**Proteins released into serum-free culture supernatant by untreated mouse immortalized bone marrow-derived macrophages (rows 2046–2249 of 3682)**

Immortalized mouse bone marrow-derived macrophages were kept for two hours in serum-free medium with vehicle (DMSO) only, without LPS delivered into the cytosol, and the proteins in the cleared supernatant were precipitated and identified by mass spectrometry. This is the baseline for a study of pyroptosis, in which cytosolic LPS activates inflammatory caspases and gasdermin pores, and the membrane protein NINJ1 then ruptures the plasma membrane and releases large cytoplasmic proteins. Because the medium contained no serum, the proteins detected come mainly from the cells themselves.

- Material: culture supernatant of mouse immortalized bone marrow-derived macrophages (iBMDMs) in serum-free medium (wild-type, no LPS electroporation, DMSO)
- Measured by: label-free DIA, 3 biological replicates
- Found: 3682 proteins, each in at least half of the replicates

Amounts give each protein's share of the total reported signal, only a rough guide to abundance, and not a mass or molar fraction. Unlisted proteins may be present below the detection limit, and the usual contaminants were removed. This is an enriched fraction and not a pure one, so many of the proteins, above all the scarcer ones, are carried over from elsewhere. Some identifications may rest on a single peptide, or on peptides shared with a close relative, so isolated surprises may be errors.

| Gene | Protein name | Share (ppm) | Found in | Usual location |
| --- | --- | --- | --- | --- |
| Sra1 | Steroid receptor RNA activator 1 | 41 | 3/3 | nucleus and cytoplasm |
| Ap2s1 | AP-2 complex subunit sigma | 41 | 3/3 | cell membrane and membrane |
| Ppp1r11 | E3 ubiquitin-protein ligase PPP1R11 | 41 | 3/3 |  |
| Prpf6 | Pre-mRNA-processing factor 6 | 41 | 3/3 | nucleus and nucleoplasm |
| Hdac1 | Histone deacetylase 1 | 41 | 3/3 | nucleus |
| Hspa1l | Heat shock 70 kDa protein 1-like | 41 | 3/3 |  |
| Wbp4 | WW domain-binding protein 4 | 41 | 2/3 | nucleus |
| Tnip1 | TNFAIP3-interacting protein 1 | 41 | 3/3 | cytoplasm and nucleus |
| Bid | BH3-interacting domain death agonist | 41 | 3/3 | cytoplasm and mitochondrion |
| Rbm22 | Pre-mRNA-splicing factor RBM22 | 41 | 3/3 | nucleus and cytoplasm |
| Rab8b | Ras-related protein Rab-8B | 41 | 3/3 | cell membrane and cytoplasmic vesicle |
| Ivns1abp | Influenza virus NS1A-binding protein homolog | 41 | 3/3 | cytoplasm and cytoskeleton |
| Hddc2 | 5'-deoxynucleotidase HDDC2 | 41 | 3/3 |  |
| Larp7 | La-related protein 7 | 41 | 3/3 | nucleus and nucleoplasm |
| Fkbp8 | Peptidyl-prolyl cis-trans isomerase FKBP8 | 41 | 3/3 | mitochondrion |
| Stambpl1 | AMSH-like protease | 41 | 3/3 |  |
| Rpf2 | Ribosome production factor 2 homolog | 41 | 3/3 | nucleus and nucleolus |
| Ppil4 | Peptidyl-prolyl cis-trans isomerase-like 4 | 41 | 3/3 | nucleus |
| Mapk14 | Mitogen-activated protein kinase 14 | 41 | 3/3 | cytoplasm and nucleus |
| Abracl | Costars family protein ABRACL | 41 | 3/3 |  |
| Atad3a | ATPase family AAA domain-containing protein 3A | 41 | 3/3 | mitochondrion |
| Naf1 | H/ACA ribonucleoprotein complex non-core subunit NAF1 | 41 | 3/3 | cytoplasm and nucleus |
| Cops2 | COP9 signalosome complex subunit 2 | 40 | 3/3 | cytoplasm and nucleus |
| Nrp1 | Neuropilin-1 | 40 | 3/3 | mitochondrion and cell membrane |
| Arap1 | Arf-GAP with Rho-GAP domain, ANK repeat and PH domain-containing protein 1 | 40 | 3/3 | cytoplasm and Golgi |
| Ltv1 | Protein LTV1 homolog | 40 | 3/3 |  |
| Cwc27 | Spliceosome-associated protein CWC27 homolog | 40 | 3/3 | nucleus |
| Hadh | Hydroxyacyl-coenzyme A dehydrogenase, mitochondrial | 40 | 3/3 | mitochondrion and nucleus |
| Ranbp2 | E3 SUMO-protein ligase RanBP2 | 40 | 3/3 | nucleus and nuclear pore complex |
| Ifrd2 | Interferon-related developmental regulator 2 | 40 | 3/3 |  |
| Gss | Glutathione synthetase | 40 | 3/3 |  |
| Nhp2 | H/ACA ribonucleoprotein complex subunit 2 | 40 | 3/3 | nucleus and nucleolus |
| Rnase4 | Ribonuclease 4 | 40 | 3/3 | secreted |
| Gng2 | Guanine nucleotide-binding protein G(I)/G(S)/G(O) subunit gamma-2 | 40 | 3/3 | cell membrane |
| Sgsh | Heparan N-sulfatase | 40 | 3/3 |  |
| Fntb | Protein farnesyltransferase subunit beta | 40 | 3/3 |  |
| Gemin6 | Gem-associated protein 6 | 40 | 3/3 | nucleus and nucleoplasm |
| Ncf1 | Neutrophil cytosol factor 1 | 40 | 3/3 | cytoplasm and cytosol |
| Atp2a2 | Sarcoplasmic/endoplasmic reticulum calcium ATPase 2 | 40 | 3/3 | endoplasmic reticulum and sarcoplasmic reticulum membrane |
| Echs1 | Enoyl-CoA hydratase, mitochondrial | 40 | 3/3 | mitochondrion |
| Kpna6 | Importin subunit alpha-7 | 40 | 3/3 | cytoplasm |
| Mtdh | Protein LYRIC | 39 | 3/3 | endoplasmic reticulum and nucleus |
| Sumf2 | Inactive C-alpha-formylglycine-generating enzyme 2 | 39 | 3/3 | endoplasmic reticulum |
| Capn2 | Calpain-2 catalytic subunit | 39 | 3/3 | cytoplasm and cell membrane |
| Msto1 | Protein misato homolog 1 | 39 | 3/3 | mitochondrion and cytoplasm |
| Tnpo3 | Transportin-3 | 39 | 3/3 | nucleus and cytoplasm |
| Commd3 | COMM domain-containing protein 3 | 39 | 3/3 | cytoplasm and nucleus |
| Emg1 | Ribosomal RNA small subunit methyltransferase NEP1 | 39 | 3/3 | nucleus and nucleolus |
| Parn | Poly(A)-specific ribonuclease PARN | 39 | 3/3 | nucleus and cytoplasm |
| Nudcd1 | NudC domain-containing protein 1 | 39 | 3/3 | cytoplasm and nucleus |
| Dennd10 | DENN domain-containing protein 10 | 39 | 3/3 | late endosome |
| Mettl13 | eEF1A lysine and N-terminal methyltransferase | 39 | 3/3 | cytoplasm and nucleus |
| Ifnar2 | Interferon alpha/beta receptor 2 | 39 | 3/3 | cell membrane and secreted |
| Atf6b | Cyclic AMP-dependent transcription factor ATF-6 beta | 39 | 3/3 | endoplasmic reticulum and nucleus |
| Ntmt1 | N-terminal Xaa-Pro-Lys N-methyltransferase 1 | 39 | 3/3 | nucleus |
| Plaur | Urokinase plasminogen activator surface receptor | 39 | 3/3 | cell membrane and secreted |
| Rbms1 | RNA-binding motif, single-stranded-interacting protein 1 | 39 | 3/3 | nucleus |
| Pdk1 | [Pyruvate dehydrogenase (acetyl-transferring)] kinase isozyme 1, mitochondrial | 38 | 3/3 | mitochondrion |
| Churc1 | Protein Churchill | 38 | 3/3 |  |
| Cast | Calpastatin | 38 | 3/3 |  |
| Vps39 | Vam6/Vps39-like protein | 38 | 3/3 | cytoplasm and lysosome |
| Il2rg | Cytokine receptor common subunit gamma | 38 | 3/3 | cell membrane and cell surface |
| Cbr1 | Carbonyl reductase [NADPH] 1 | 38 | 3/3 | cytoplasm |
| Anapc2 | Anaphase-promoting complex subunit 2 | 38 | 3/3 |  |
| Exosc9 | Exosome complex component RRP45 | 38 | 3/3 | cytoplasm and nucleus |
| Get4 | Golgi to ER traffic protein 4 homolog | 38 | 3/3 | cytoplasm and cytosol |
| Gmip | GEM-interacting protein | 38 | 3/3 |  |
| Pfdn1 | Prefoldin subunit 1 | 38 | 3/3 |  |
| Rftn1 | Raftlin | 38 | 3/3 | cell membrane and cytoplasm |
| Ptprj | Receptor-type tyrosine-protein phosphatase eta | 38 | 3/3 | cell membrane and cell projection |
| Ift22 | Intraflagellar transport protein 22 homolog | 38 | 3/3 | cell projection and cilium |
| Atg7 | Ubiquitin-like modifier-activating enzyme ATG7 | 38 | 3/3 | cytoplasm and preautophagosomal structure |
| Siae | Sialate O-acetylesterase | 38 | 3/3 | lysosome and cytoplasm |
| Mitf | Microphthalmia-associated transcription factor | 37 | 3/3 | nucleus and cytoplasm |
| Myo1g | Unconventional myosin-Ig | 37 | 3/3 | cell membrane and cell projection |
| Rab1b | Ras-related protein Rab-1B | 37 | 3/3 | cytoplasm and membrane |
| Btk | Tyrosine-protein kinase BTK | 37 | 3/3 | cytoplasm and cell membrane |
| Paf1 | RNA polymerase II-associated factor 1 homolog | 37 | 3/3 | nucleus |
| Wdr18 | WD repeat-containing protein 18 | 37 | 3/3 | nucleus and nucleolus |
| Edc4 | Enhancer of mRNA-decapping protein 4 | 37 | 3/3 |  |
| Copg2 | Coatomer subunit gamma-2 | 37 | 3/3 | cytoplasm and cytosol |
| Ubxn1 | UBX domain-containing protein 1 | 37 | 3/3 | cytoplasm |
| Tnfrsf1a | Tumor necrosis factor receptor superfamily member 1A | 37 | 3/3 | cell membrane and Golgi |
| Adam15 | Disintegrin and metalloproteinase domain-containing protein 15 | 37 | 3/3 | endomembrane system and cell junction |
| Med29 | Mediator of RNA polymerase II transcription subunit 29 | 37 | 2/3 | nucleus |
| Tmlhe | Trimethyllysine dioxygenase, mitochondrial | 37 | 3/3 | mitochondrion |
| Qki | KH domain-containing RNA-binding protein QKI | 37 | 2/3 | cytoplasm and nucleus |
| Akap1 | A-kinase anchor protein 1, mitochondrial | 37 | 3/3 | mitochondrion and endoplasmic reticulum |
| Zwilch | Protein zwilch homolog | 37 | 3/3 | chromosome and centromere |
| Hnrnpul1 | Heterogeneous nuclear ribonucleoprotein U-like protein 1 | 37 | 3/3 | nucleus |
| Nisch | Nischarin | 37 | 3/3 | cell membrane and cytoplasm |
| Prcp | Lysosomal Pro-X carboxypeptidase | 37 | 3/3 | lysosome |
| Ncbp1 | Nuclear cap-binding protein subunit 1 | 37 | 3/3 | nucleus and cytoplasm |
| Arid1a | AT-rich interactive domain-containing protein 1A | 37 | 3/3 | nucleus |
| Osgep | tRNA N6-adenosine threonylcarbamoyltransferase | 37 | 3/3 | cytoplasm and nucleus |
| Eya3 | Eyes absent homolog | 37 | 3/3 |  |
| C3 | Complement C3 | 37 | 3/3 | secreted and cell surface |
| Vcpip1 | Deubiquitinating protein VCPIP1 | 37 | 3/3 | nucleus and cytoplasm |
| Tbl3 | Transducin beta-like protein 3 | 37 | 3/3 | nucleus and nucleolus |
| Nudt3 | Diphosphoinositol polyphosphate phosphohydrolase 1 | 36 | 3/3 | cytoplasm and nucleus |
| Vapb | Vesicle-associated membrane protein-associated protein B | 36 | 3/3 | endoplasmic reticulum |
| Ttc5 | Tetratricopeptide repeat protein 5 | 36 | 3/3 | nucleus and cytoplasm |
| Ndufa4 | Cytochrome c oxidase subunit NDUFA4 | 36 | 3/3 | mitochondrion |
| Spast | Spastin | 36 | 3/3 | membrane and endoplasmic reticulum |
| Gm49368 | Predicted gene, 49368 | 36 | 3/3 |  |
| Senp3 | Sentrin-specific protease 3 | 36 | 3/3 | nucleus and nucleolus |
| Gtpbp1 | GTP-binding protein 1 | 36 | 3/3 | cytoplasm |
| Cpox | Oxygen-dependent coproporphyrinogen-III oxidase, mitochondrial | 36 | 3/3 | mitochondrion |
| Lzic | Protein LZIC | 36 | 3/3 |  |
| Ppan | Suppressor of SWI4 1 homolog | 36 | 3/3 | nucleus and nucleolus |
| Rabggtb | Geranylgeranyl transferase type-2 subunit beta | 36 | 3/3 |  |
| Bloc1s2 | Biogenesis of lysosome-related organelles complex 1 subunit 2 | 36 | 3/3 | cytoplasm and cytoskeleton |
| Rbm28 | RNA-binding protein 28 | 36 | 3/3 | nucleus and nucleolus |
| Zfand5 | AN1-type zinc finger protein 5 | 36 | 3/3 | cytoplasm |
| Nras | GTPase NRas | 36 | 3/3 | cell membrane and Golgi |
| Spdl1 | Protein Spindly | 36 | 3/3 | cytoplasm and cytoskeleton |
| Bub1b | Mitotic checkpoint serine/threonine-protein kinase BUB1 beta | 36 | 3/3 | cytoplasm and nucleus |
| Rbm26 | RNA-binding protein 26 | 36 | 2/3 |  |
| Acaa2 | 3-ketoacyl-CoA thiolase, mitochondrial | 36 | 3/3 | mitochondrion |
| Smap1 | Stromal membrane-associated protein 1 | 36 | 3/3 | cell membrane |
| Nt5c2 | Cytosolic purine 5'-nucleotidase | 36 | 3/3 | cytoplasm and cytosol |
| Tnfrsf13b | Tumor necrosis factor receptor superfamily member 13B | 36 | 3/3 | membrane |
| Msh6 | DNA mismatch repair protein Msh6 | 36 | 3/3 | nucleus and chromosome |
| Znhit6 | Box C/D snoRNA protein 1 | 36 | 3/3 |  |
| Vps16 | Vacuolar protein sorting-associated protein 16 homolog | 36 | 3/3 | late endosome membrane and lysosome |
| Mrps9 | Small ribosomal subunit protein uS9m | 36 | 3/3 | mitochondrion |
| Lman1 | Protein ERGIC-53 | 36 | 3/3 | endoplasmic reticulum and Golgi |
| Vps37b | Vacuolar protein sorting-associated protein 37B | 35 | 3/3 | late endosome membrane |
| Abraxas2 | BRISC complex subunit Abraxas 2 | 35 | 3/3 | cytoplasm and nucleus |
| Cox4i1 | Cytochrome c oxidase subunit 4 isoform 1, mitochondrial | 35 | 3/3 | mitochondrion |
| Riok1 | Serine/threonine-protein kinase RIO1 | 35 | 3/3 | cytoplasm and cytosol |
| Gpsm3 | G-protein-signaling modulator 3 | 35 | 3/3 | cytoplasm |
| Ppm1b | protein-serine/threonine phosphatase | 35 | 3/3 |  |
| Serf2 | Small EDRK-rich factor 2 | 35 | 3/3 |  |
| Evi2b | Protein EVI2B | 35 | 3/3 | membrane |
| Poldip2 | Polymerase delta-interacting protein 2 | 35 | 3/3 | mitochondrion and nucleus |
| Lsg1 | Large subunit GTPase 1 homolog | 35 | 3/3 | cytoplasm and endoplasmic reticulum |
| Spart | Spartin | 35 | 3/3 | cytoplasm and midbody |
| Cd2ap | CD2-associated protein | 35 | 3/3 | cytoplasm and cytoskeleton |
| Atg5 | Autophagy protein 5 | 35 | 3/3 | cytoplasm and preautophagosomal structure membrane |
| Adap1 | ArfGAP with dual PH domains 1 | 35 | 3/3 |  |
| Dck | Deoxycytidine kinase | 35 | 3/3 | nucleus |
| Hadha | Trifunctional enzyme subunit alpha, mitochondrial | 35 | 3/3 | mitochondrion |
| Colec12 | Collectin-12 | 35 | 3/3 | membrane |
| Msra | Mitochondrial peptide methionine sulfoxide reductase | 35 | 3/3 | mitochondrion and cytoplasm |
| Fli1 | Friend leukemia integration 1 transcription factor | 35 | 3/3 | nucleus |
| Lhpp | Phospholysine phosphohistidine inorganic pyrophosphate phosphatase | 35 | 3/3 | cytoplasm and nucleus |
| Myo1d | Unconventional myosin-Id | 35 | 3/3 | cytoplasm and perikaryon |
| Dcaf7 | DDB1- and CUL4-associated factor 7 | 35 | 3/3 | cytoplasm and nucleus |
| Washc1 | WASH complex subunit 1 | 35 | 3/3 | early endosome membrane and recycling endosome membrane |
| Amdhd2 | N-acetylglucosamine-6-phosphate deacetylase | 35 | 3/3 |  |
| Dock2 | Dedicator of cytokinesis protein 2 | 35 | 3/3 | endomembrane system and cytoplasm |
| Ddx18 | ATP-dependent RNA helicase DDX18 | 35 | 3/3 | nucleus and nucleolus |
| Cln5 | Bis(monoacylglycero)phosphate synthase CLN5 | 35 | 3/3 | lysosome and membrane |
| Dnaaf5 | Dynein axonemal assembly factor 5 | 35 | 3/3 | cytoplasm and cytoplasmic granule |
| Rrp12 | RRP12-like protein | 34 | 3/3 | nucleus and nucleolus |
| Mix23 | Protein MIX23 | 34 | 3/3 |  |
| Celf2 | CUGBP Elav-like family member 2 | 34 | 3/3 | nucleus and cytoplasm |
| Fcgr1 | High affinity immunoglobulin gamma Fc receptor I | 34 | 3/3 | cell membrane |
| Fto | Alpha-ketoglutarate-dependent dioxygenase FTO | 34 | 3/3 | nucleus and cytoplasm |
| Znf330 | Zinc finger protein 330 | 34 | 3/3 | nucleus and nucleolus |
| Fam98b | Protein FAM98B | 34 | 3/3 | nucleus and cytoplasm |
| Mre11 | Double-strand break repair protein MRE11 | 34 | 3/3 | nucleus and chromosome |
| Eps15l1 | Epidermal growth factor receptor substrate 15-like 1 | 34 | 3/3 | cell membrane and nucleus |
| Snx6 | Sorting nexin-6 | 34 | 3/3 | early endosome membrane and cytoplasmic vesicle |
| Isy1 | Pre-mRNA-splicing factor ISY1 homolog | 34 | 3/3 | nucleus |
| Kif2a | Kinesin-like protein KIF2A | 34 | 3/3 | cytoplasm and cytoskeleton |
| Cd74 | H-2 class II histocompatibility antigen gamma chain | 34 | 3/3 | late endosome and lysosome |
| Mfap1a/Mfap1b | Microfibrillar-associated protein 1A | 34 | 3/3 | nucleus |
| Tcam1 | Cell adhesion molecule TCAM-1 | 34 | 3/3 |  |
| Kif23 | Kinesin-like protein KIF23 | 34 | 3/3 | nucleus and cytoplasm |
| Ggh | Gamma-glutamyl hydrolase | 34 | 3/3 | secreted and extracellular space |
| Wdr26 | WD repeat-containing protein 26 | 34 | 3/3 |  |
| Srgn | Serglycin | 34 | 3/3 | cytoplasmic granule and cytolytic granule |
| Ppp3ca | Protein phosphatase 3 catalytic subunit alpha | 34 | 3/3 | cytoplasm and cell membrane |
| Edc3 | Enhancer of mRNA-decapping protein 3 | 34 | 3/3 | cytoplasm and p-body |
| Supt4h1a/Supt4h1b | Transcription elongation factor SPT4-A | 34 | 3/3 | nucleus |
| Dctn3 | Dynactin subunit 3 | 34 | 3/3 | cytoplasm and cytoskeleton |
| Ap1b1 | AP-1 complex subunit beta-1 | 34 | 3/3 | cytoplasmic vesicle and clathrin-coated vesicle membrane |
| Emc8 | ER membrane protein complex subunit 8 | 34 | 2/3 | endoplasmic reticulum |
| Dnajc9 | DnaJ homolog subfamily C member 9 | 34 | 3/3 | nucleus and cytoplasm |
| Vps11 | Vacuolar protein sorting-associated protein 11 homolog | 33 | 3/3 | late endosome membrane and lysosome |
| Pde6d | Retinal rod rhodopsin-sensitive cGMP 3',5'-cyclic phosphodiesterase subunit delta | 33 | 2/3 | cytoplasm and cytosol |
| Dera | Deoxyribose-phosphate aldolase | 33 | 3/3 | cytoplasm and cytoplasmic granule |
| Ubl7 | Ubiquitin-like protein 7 | 33 | 3/3 |  |
| Trappc2l | Trafficking protein particle complex subunit 2-like protein | 33 | 2/3 | cytoplasm and perinuclear region |
| Elp3 | Elongator complex protein 3 | 33 | 3/3 | cytoplasm and nucleus |
| Hagh | Hydroxyacylglutathione hydrolase, mitochondrial | 33 | 3/3 | mitochondrion and cytoplasm |
| Wdr4 | tRNA (guanine-N(7)-)-methyltransferase non-catalytic subunit WDR4 | 33 | 3/3 | nucleus and chromosome |
| Gk | Glycerol kinase | 33 | 3/3 | mitochondrion and nucleus |
| Babam1 | BRISC and BRCA1-A complex member 1 | 33 | 3/3 | cytoplasm and nucleus |
| Ppp1r8 | Nuclear inhibitor of protein phosphatase 1 | 33 | 2/3 | nucleus |
| Map1s | Microtubule-associated protein 1S | 33 | 3/3 | nucleus and cytoplasm |
| Ranbp10 | Ran-binding protein 10 | 33 | 3/3 | cytoplasm and nucleus |
| Pelp1 | Proline-, glutamic acid- and leucine-rich protein 1 | 33 | 3/3 | nucleus and nucleolus |
| Grap | GRB2-related adapter protein | 33 | 3/3 | membrane and synapse |
| Zc3hav1 | Zinc finger CCCH type, antiviral 1 | 33 | 3/3 |  |
| FAM120A | Constitutive coactivator of PPAR-gamma-like protein 1 | 33 | 3/3 | cytoplasm and cell membrane |
| Mea1 | Male-enhanced antigen 1 | 33 | 3/3 |  |
| Hnrnph2 | Heterogeneous nuclear ribonucleoprotein H2 | 33 | 3/3 | nucleus and nucleoplasm |
| Q9D937 | Uncharacterized protein C11orf98 homolog | 33 | 3/3 |  |
| Tra2a | Transformer-2 protein homolog alpha | 32 | 3/3 | nucleus |
| Naga | Alpha-N-acetylgalactosaminidase | 32 | 3/3 | lysosome |
| Gpx4 | Phospholipid hydroperoxide glutathione peroxidase GPX4 | 32 | 3/3 | mitochondrion and cytoplasm |